ADD3 Adducin 3, Equus caballus

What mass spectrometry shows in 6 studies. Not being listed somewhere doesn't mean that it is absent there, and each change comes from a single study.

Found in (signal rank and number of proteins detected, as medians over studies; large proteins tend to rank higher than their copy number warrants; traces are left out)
  superficial digital flexor tendon; no. 540 of 4600 (1 study)
  deep digital flexor tendon; no. 510 of 3900 (1 study)
  common digital extensor tendon; no. 550 of 3800 (1 study)
  right atrium; no. 990 of 4800 (1 study)
  right ventricle; no. 1100 of 4600 (1 study)
  dental pulp; no. 480 of 880 (1 study)
  endometrium; no. 740 of 2000 (1 study)
  left ventricle; no. 1400 of 4500 (1 study)
  left atrium; no. 1200 of 3500 (2 studies, 1000 to 1500)
  articular cartilage; no. 1600 of 3000 (1 study)